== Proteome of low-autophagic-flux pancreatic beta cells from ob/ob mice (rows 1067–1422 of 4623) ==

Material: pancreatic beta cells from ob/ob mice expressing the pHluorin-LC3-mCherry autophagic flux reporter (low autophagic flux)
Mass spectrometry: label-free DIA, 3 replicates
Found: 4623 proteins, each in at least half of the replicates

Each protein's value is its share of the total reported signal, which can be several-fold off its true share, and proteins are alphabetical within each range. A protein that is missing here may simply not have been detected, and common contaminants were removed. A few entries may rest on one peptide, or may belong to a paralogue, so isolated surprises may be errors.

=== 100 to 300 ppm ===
Iron-sulfur clusters transporter ABCB7, mitochondrial (Abcb7); ATP-binding cassette sub-family E member 1 (ABCE1); ATP-binding cassette sub-family F member 1 (Abcf1); Active breakpoint cluster region-related protein (Abr); Acyl-CoA dehydrogenase family member 10 (Acad10); Very long-chain specific acyl-CoA dehydrogenase, mitochondrial (Acadvl); Golgi resident protein GCP60 (Acbd3); Acyl-coenzyme A thioesterase 2, mitochondrial (Acot2); Alcohol dehydrogenase class-3 (Adh5); Proteasomal ubiquitin receptor ADRM1 (Adrm1); Mitochondrial inner membrane m-AAA protease component AFG3L2 (Afg3l2); N(4)-(beta-N-acetylglucosaminyl)-L-asparaginase (Aga); Apoptosis-inducing factor 1, mitochondrial (Aifm1); Aminoacyl tRNA synthase complex-interacting multifunctional protein 2 (Aimp2); AP-1 complex subunit mu-2 (Ap1m2); AP-2 complex subunit beta (AP2B1); Serine/threonine-protein kinase A-Raf (Araf).
ADP-ribosylation factor 5 (Arf5); ADP-ribosylation factor GTPase-activating protein 2 (Arfgap2); Arginase-1 (Arg1); Arginine and glutamate-rich protein 1 (Arglu1); Actin-related protein 2/3 complex subunit 3 (Arpc3); Isoaspartyl peptidase/L-asparaginase (Asrgl1); Copper transport protein ATOX1 (Atox1); ATP synthase F(0) complex subunit e, mitochondrial (Atp5me); ATP synthase peripheral stalk subunit b, mitochondrial (Atp5pb); BAG family molecular chaperone regulator 2 (Bag2); Large proline-rich protein BAG6 (Bag6); Barrier-to-autointegration factor (Banf1); B-cell receptor-associated protein 31 (Bcap31); D-beta-hydroxybutyrate dehydrogenase, mitochondrial (Bdh1); BET1-like protein (Bet1l); Calcium-binding protein 39 (Cab39); Voltage-dependent L-type calcium channel subunit beta-2 (CACNB2).
Calmodulin-1 (CALM1/CALM2/CALM3); CD63 antigen (Cd63); MICOS complex subunit Mic19 (Chchd3); Charged multivesicular body protein 4b (Chmp4b); Chloride intracellular channel protein 1 (Clic1); Clathrin interactor 1 (CLINT1); ATP-dependent Clp protease proteolytic subunit, mitochondrial (Clpp); UMP-CMP kinase 2, mitochondrial (Cmpk2); Coatomer subunit gamma-2 (Copg2); COP9 signalosome complex subunit 8 (Cops8); Ubiquinone biosynthesis monooxygenase COQ6, mitochondrial (Coq6); Cleavage and polyadenylation specificity factor subunit 6 (Cpsf6); Exportin-2 (Cse1l); Cysteine and glycine-rich protein 1 (CSRP1); Cystatin-B (Cstb); Catenin alpha-1 (Ctnna1); Cathepsin Z (Ctsz).
Cytochrome b5 type B (Cyb5b); CXXC motif containing zinc binding protein (Czib); Acyl-CoA-binding protein (Dbi); Protein DEK (Dek); ATP-dependent RNA helicase DHX15 (Dhx15); DnaJ homolog subfamily A member 3, mitochondrial (Dnaja3); DnaJ homolog subfamily C member 1 (Dnajc1); Dipeptidyl peptidase 4 (Dpp4); Early endosome antigen 1 (Eea1); EH domain-containing protein 4 (Ehd4/Ehd3); Eukaryotic translation initiation factor 1 (Eif1); Eukaryotic translation initiation factor 3 subunit B (Eif3b); Eukaryotic translation initiation factor 3 subunit I (Eif3i); Elongator complex protein 1 (Elp1); Epoxide hydrolase 1 (Ephx1); Erlin-2 (Erlin2); Extended synaptotagmin-1 (Esyt1).
Prothrombin (F2); Fumarylacetoacetase (Fah); Oxaloacetate tautomerase Fahd2a, mitochondrial (Fahd2a); Constitutive coactivator of PPAR-gamma-like protein 1 (FAM120A); Protein FAM3C (Fam3c); Phenylalanine--tRNA ligase alpha subunit (Farsa); F-box only protein 2 (Fbxo2); Fibronectin type-III domain-containing protein 3A (Fndc3a); Fibronectin type III domain-containing protein 3B (Fndc3b); Ras GTPase-activating protein-binding protein 1 (G3bp1); UDP-glucose 4-epimerase (Gale); Polypeptide N-acetylgalactosaminyltransferase 2 (Galnt2); Ganglioside-induced differentiation-associated protein 1 (Gdap1); Glycerophosphodiester phosphodiesterase 1 (Gde1); Gamma-glutamyl hydrolase (Ggh); Glutaredoxin-1 (Glrx); Glucosamine-6-phosphate deaminase 1 (Gnpda1/Gnpda2).
Golgin subfamily A member 5 (Golga5); Golgi SNAP receptor complex member 1 (Gosr1); Golgi SNAP receptor complex member 2 (Gosr2); GRAM domain-containing protein 2B (Gramd2b); Glutathione S-transferase omega-1 (Gsto1); Glutathione S-transferase theta-2 (Gstt2); Transcription initiation factor IIA subunit 1 (GTF2A1); Glycogenin-1 (Gyg1); Beta-hexosaminidase subunit alpha (Hexa); Adenosine 5'-monophosphoramidase HINT3 (Hint3); High mobility group protein B1 (HMGB1); Heterogeneous nuclear ribonucleoprotein A0 (Hnrnpa0); Heterochromatin protein 1-binding protein 3 (Hp1bp3); (3R)-3-hydroxyacyl-CoA dehydrogenase (Hsd17b8); Isoleucine--tRNA ligase, mitochondrial (Iars2); Isochorismatase domain-containing protein 2A (Isoc2a); KH domain-containing, RNA-binding, signal transduction-associated protein 1 (Khdrbs1).
Importin subunit alpha-5 (Kpna1); Kynurenine--oxoglutarate transaminase 3 (Kyat3); Lysosome-associated membrane glycoprotein 1 (Lamp1); La-related protein 1 (Larp1); L-lactate dehydrogenase A chain (Ldha); Lipase maturation factor 1 (Lmf1); Lon protease homolog, mitochondrial (Lonp1); Lipopolysaccharide-responsive and beige-like anchor protein (Lrba); Leucine-rich PPR motif-containing protein, mitochondrial (Lrpprc); Protein mago nashi homolog (MAGOH/MAGOHB); Amine oxidase [flavin-containing] A (Maoa); Microtubule-associated protein RP/EB family member 1 (Mapre1); Methionine--tRNA ligase, cytoplasmic (Mars1); Matrin-3 (Matr3); Mapk-regulated corepressor-interacting protein 1 (MCRIP1); MOB-like protein phocein (Mob4); Monofunctional C1-tetrahydrofolate synthase, mitochondrial (Mthfd1l).
Phosphatidylinositol-3-phosphate phosphatase MTMR7 (Mtmr7); Myotrophin (Mtpn); Myosin-11 (Myh11); Nucleosome assembly protein 1-like 1 (Nap1l1); NADH dehydrogenase [ubiquinone] 1 alpha subcomplex subunit 7 (Ndufa7); NADH dehydrogenase [ubiquinone] 1 alpha subcomplex subunit 9, mitochondrial (Ndufa9); NADH dehydrogenase [ubiquinone] 1 beta subcomplex subunit 6 (Ndufb6); NADH dehydrogenase [ubiquinone] iron-sulfur protein 6, mitochondrial (Ndufs6); Ubiquitin-like protein NEDD8 (Nedd8); Neudesin (Nenf); Nucleolar protein 56 (Nop56); NPC intracellular cholesterol transporter 2 (Npc2); Nuclear protein localization protein 4 homolog (Nploc4); Nucleophosmin (Npm1); Nucleobindin-1 (Nucb1); Nuclear mitotic apparatus protein 1 (Numa1); Nuclear pore complex protein Nup93 (Nup93).
UDP-N-acetylglucosamine--peptide N-acetylglucosaminyltransferase 110 kDa subunit (Ogt); Protein OS-9 (Os9); Oxysterol-binding protein 1 (Osbp); OTU domain-containing protein 4 (Otud4); Polyadenylate-binding protein 2 (PABPN1); Phenazine biosynthesis-like domain-containing protein 2 (Pbld2); Programmed cell death protein 6 (PDCD6); Protein disulfide-isomerase A5 (Pdia5); Proline-, glutamic acid- and leucine-rich protein 1 (Pelp1); Prefoldin subunit 2 (Pfdn2); ATP-dependent 6-phosphofructokinase, liver type (Pfkl); N-acetylmuramoyl-L-alanine amidase (Pglyrp2); Phosphatidylinositol 4-kinase type 2-alpha (Pi4k2a); Presequence protease, mitochondrial (Pitrm1); Serine/threonine-protein kinase N2 (Pkn2); Peptidyl-prolyl cis-trans isomerase D (Ppid); Protein phosphatase methylesterase 1 (Ppme1).
Protein phosphatase 1 regulatory subunit 7 (Ppp1r7); Prolyl endopeptidase (Prep); 5'-AMP-activated protein kinase catalytic subunit alpha-1 (PRKAA1); cAMP-dependent protein kinase type II-beta regulatory subunit (Prkar2b); Protein arginine N-methyltransferase 1 (PRMT1); U4/U6 small nuclear ribonucleoprotein Prp4 (Prpf4); 26S proteasome non-ATPase regulatory subunit 13 (Psmd13); Prostaglandin reductase-3 (Ptgr3); Tyrosine-protein phosphatase non-receptor type 1 (Ptpn1); Peptide YY (Pyy); UPF0449 protein C19orf25 homolog (Q9D7E4); Sulfhydryl oxidase 1 (Qsox1); Ras-related protein Rab-10 (RAB10); Ras-related protein Rab-22A (Rab22a); Ras-related protein Rab-33B (Rab33b); Rab3 GTPase-activating protein non-catalytic subunit (Rab3gap2); Ras-related protein Rab-5A (Rab5a).
Ran-binding protein 3 (Ranbp3); RNA-binding protein 14 (Rbm14); Large ribosomal subunit protein eL27 (RPL27); Large ribosomal subunit protein eL33 (Rpl35a); Large ribosomal subunit protein eL38 (RPL38); Regulation of nuclear pre-mRNA domain-containing protein 1B (Rprd1b); RWD domain-containing protein 4 (Rwdd4); Secretory carrier-associated membrane protein 4 (Scamp4); Saccharopine dehydrogenase-like oxidoreductase (Sccpdh); Sec1 family domain-containing protein 2 (Scfd2); Protein transport protein Sec61 subunit gamma (SEC61G); SERPINE1 mRNA-binding protein 1 (Serbp1); Splicing factor 3B subunit 6 (Sf3b6); Sideroflexin-2 (Sfxn2); Small glutamine-rich tetratricopeptide repeat-containing protein alpha (Sgta); Endophilin-A2 (Sh3gl1); Serine hydroxymethyltransferase, mitochondrial (Shmt2).
Mitochondrial glutamate carrier 1 (Slc25a22); Solute carrier family 2, facilitated glucose transporter member 2 (Slc2a2); Solute carrier family 7 member 14 (Slc7a14); Cationic amino acid transporter 2 (Slc7a2); Synaptosomal-associated protein 25 (Snap25); U2 small nuclear ribonucleoprotein A' (Snrpa1); U1 small nuclear ribonucleoprotein C (SNRPC); Sorting nexin-12 (Snx12); Sorting nexin-5 (Snx5); Superoxide dismutase [Cu-Zn] (Sod1); Serine/arginine-rich splicing factor 9 (Srsf9); Synaptotagmin-like protein 1 (Sytl1); Thimet oligopeptidase (Thop1); Triokinase/FMN cyclase (Tkfc); Talin-1 (Tln1); Transmembrane 9 superfamily member 2 (Tm9sf2); Transmembrane emp24 domain-containing protein 2 (TMED2).
Transmembrane protein 214 (Tmem214); Protein O-mannosyl-transferase TMTC3 (Tmtc3); Thioredoxin-related transmembrane protein 2 (Tmx2); Thioredoxin-related transmembrane protein 4 (Tmx4); Tropomyosin alpha-1 chain (TPM1); Tropomyosin alpha-4 chain (Tpm4); Tripeptidyl-peptidase 2 (Tpp2); Transcription intermediary factor 1-beta (Trim28); Tubulin--tyrosine ligase-like protein 12 (Ttll12); Ubiquitin-conjugating enzyme E2 D3 (UBE2D3/UBE2D2); SUMO-conjugating enzyme UBC9 (UBE2I); Ubiquitin-conjugating enzyme E2 L3 (UBE2L3); Ubiquilin-1 (Ubqln1); Ubiquilin-2 (Ubqln2); Ubiquitin carboxyl-terminal hydrolase isozyme L5 (Uchl5); Cytochrome b-c1 complex subunit 6, mitochondrial (Uqcrh); Ubiquitin carboxyl-terminal hydrolase 9X (Usp9x).
Vesicle-associated membrane protein 2 (VAMP2); Vesicle-associated membrane protein 7 (Vamp7); Prefoldin subunit 3 (VBP1); Vacuolar protein sorting-associated protein 35 (Vps35); von Willebrand factor A domain-containing protein 5A (Vwa5a); von Willebrand factor A domain-containing protein 5B2 (Vwa5b2); X-ray repair cross-complementing protein 5 (Xrcc5); Y-box-binding protein 1 (Ybx1); Protein ZNRD2 (Znrd2).

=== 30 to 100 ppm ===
ABC-type oligopeptide transporter ABCB9 (Abcb9); Phosphatidylserine lipase ABHD16A (Abhd16a); Medium-chain specific acyl-CoA dehydrogenase, mitochondrial (Acadm); Apoptotic chromatin condensation inducer in the nucleus (Acin1); Malonate--CoA ligase ACSF3, mitochondrial (Acsf3); Protein argonaute-2 (Ago2); AP-1 complex subunit gamma-1 (AP1G1); Brefeldin A-inhibited guanine nucleotide-exchange protein 2 (Arfgef2/Arfgef1).
Arylsulfatase B (Arsb); Argininosuccinate lyase (Asl); Outer mitochondrial transmembrane helix translocase (ATAD1); Plasma membrane calcium-transporting ATPase 1 (Atp2b1); V-type proton ATPase subunit F (Atp6v1f); Beta-1,3-galactosyltransferase 6 (B3galt6); Myc box-dependent-interacting protein 1 (Bin1); Mitotic checkpoint protein BUB3 (BUB3).
Calcyclin-binding protein (Cacybp); Calpain small subunit 1 (Capns1); Caprin-1 (Caprin1); Cell cycle and apoptosis regulator protein 2 (Ccar2); Coiled-coil domain-containing protein 22 (Ccdc22); Conserved oligomeric Golgi complex subunit 3 (Cog3); Conserved oligomeric Golgi complex subunit 4 (Cog4); Conserved oligomeric Golgi complex subunit 7 (Cog7).
Coronin-7 (Coro7); Dihydropyrimidinase-related protein 1 (Crmp1); Lambda-crystallin homolog (Cryl1); Quinone oxidoreductase (Cryz); Quinone oxidoreductase-like protein 2 (Cryzl2); C-terminal-binding protein 1 (Ctbp1); Catenin delta-1 (Ctnnd1); Copper homeostasis protein cutC homolog (Cutc).
m7GpppX diphosphatase (Dcps); DnaJ homolog subfamily A member 1 (Dnaja1); Ethylmalonyl-CoA decarboxylase (Echdc1); Enhancer of mRNA-decapping protein 4 (Edc4); Eukaryotic translation initiation factor 2A (Eif2a); Eukaryotic translation initiation factor 3 subunit M (EIF3M); Eukaryotic translation initiation factor 4E (Eif4e); Eukaryotic translation initiation factor 5B (Eif5b).
Elongator complex protein 2 (Elp2); ER membrane protein complex subunit 6 (EMC6); Epidermal growth factor receptor kinase substrate 8-like protein 2 (Eps8l2); Endoplasmic reticulum lectin 1 (Erlec1); Pre-mRNA 3'-end-processing factor FIP1 (Fip1l1); Fibromodulin (Fmod); Fragile X messenger ribonucleoprotein 1 (Fmr1/Fxr1/Fxr2); Tissue alpha-L-fucosidase (FUCA1).
2-amino-3-ketobutyrate coenzyme A ligase, mitochondrial (Gcat); Glycine cleavage system H protein, mitochondrial (GCSH); Guanine nucleotide-binding protein G(q) subunit alpha (Gnaq); Very-long-chain (3R)-3-hydroxyacyl-CoA dehydratase 3 (Hacd3); 3-hydroxyisobutyrate dehydrogenase, mitochondrial (Hibadh); Estradiol 17-beta-dehydrogenase 11 (Hsd17b11); Peroxisomal multifunctional enzyme type 2 (Hsd17b4); Heat shock 70 kDa protein 1-like (Hspa1l/Hspa1b/Hspa1a).
Kinesin-like protein KIF1A (Kif1a); Plastin-2 (Lcp1); Lipoma-preferred partner homolog (Lpp); Dual specificity mitogen-activated protein kinase kinase 1 (Map2k1); S-adenosylmethionine synthase isoform type-1 (Mat1a); S-adenosylmethionine synthase isoform type-2 (MAT2A); Methylcrotonoyl-CoA carboxylase subunit alpha, mitochondrial (Mccc1); Metaxin-2 (Mtx2).
NADH dehydrogenase [ubiquinone] iron-sulfur protein 4, mitochondrial (Ndufs4); N-terminal EF-hand calcium-binding protein 2 (Necab2); RNA-binding protein NOB1 (Nob1); Dynamin-like GTPase OPA1, mitochondrial (Opa1); Serine/threonine-protein kinase PAK 2 (Pak2); Programmed cell death protein 5 (Pdcd5); Retinal rod rhodopsin-sensitive cGMP 3',5'-cyclic phosphodiesterase subunit delta (Pde6d); Profilin-2 (PFN2).
Serine/threonine-protein phosphatase PGAM5, mitochondrial (Pgam5); Mitochondrial-processing peptidase subunit alpha (Pmpca); Pyridoxine-5'-phosphate oxidase (Pnpo); Protoporphyrinogen oxidase (Ppox); Serine/threonine-protein phosphatase 6 catalytic subunit (PPP6C); Pre-mRNA-processing factor 6 (Prpf6); Peroxiredoxin-like 2A (Prxl2a); Prostamide/prostaglandin F synthase (Prxl2b).
Tyrosine-protein phosphatase non-receptor type 11 (Ptpn11); Transcriptional regulator protein Pur-beta (Purb); Uncharacterized protein FLJ45252 homolog (Q6PIU9); Radixin (Rdx); Small ribosomal subunit protein eS24 (RPS24); Ribosomal protein S6 kinase alpha-3 (Rps6ka3); RUS family member 1 (Rusf1); RWD domain-containing protein 1 (Rwdd1).
Ribosome maturation protein SBDS (Sbds); Neuroendocrine protein 7B2 (Scg5); Protein adenylyltransferase SelO, mitochondrial (Selenoo); Septin-7 (Septin7); Splicing factor 3A subunit 3 (SF3A3); Adapter Sh3bgrl (Sh3bgrl); Shiftless antiviral inhibitor of ribosomal frameshifting protein homolog (Shfl); NAD-dependent protein deacetylase sirtuin-2 (Sirt2).
Acetyl-coenzyme A transporter 1 (Slc33a1); UDP-galactose translocator (Slc35a2); Amino acid transporter heavy chain SLC3A2 (Slc3a2); Single-strand selective monofunctional uracil DNA glycosylase (Smug1); U5 small nuclear ribonucleoprotein 200 kDa helicase (Snrnp200); Sorting nexin-1 (Snx1); Signal recognition particle 14 kDa protein (Srp14); Serine/arginine repetitive matrix protein 2 (Srrm2).
Serine/arginine-rich splicing factor 10 (SRSF10); Syntaxin-7 (Stx7); Tapasin-related protein (Tapbpl); F-box-like/WD repeat-containing protein TBL1X (Tbl1x); Transcription elongation regulator 1 (Tcerg1); Transcription factor A, mitochondrial (Tfam); Transportin-1 (Tnpo1/Tnpo2); Translocating chain-associated membrane protein 1 (Tram1).
U5 small nuclear ribonucleoprotein TSSC4 (Tssc4); Golgi apparatus membrane protein TVP23 homolog B (Tvp23b); UDP-N-acetylhexosamine pyrophosphorylase-like protein 1 (Uap1l1); Ubiquitin-associated protein 2-like (Ubap2l); E3 ubiquitin-protein ligase UBR4 (Ubr4); UBX domain-containing protein 1 (UBXN1); Regulator of nonsense transcripts 1 (Upf1); Ubiquitin carboxyl-terminal hydrolase 10 (Usp10).
Vacuolar protein sorting-associated protein 26A (Vps26a); Vacuolar protein sorting-associated protein VTA1 homolog (Vta1); Vesicle transport through interaction with t-SNAREs homolog 1B (Vti1b); Protein YIPF4 (Yipf4); YLP motif-containing protein 1 (Ylpm1); Centromere/kinetochore protein zw10 homolog (Zw10).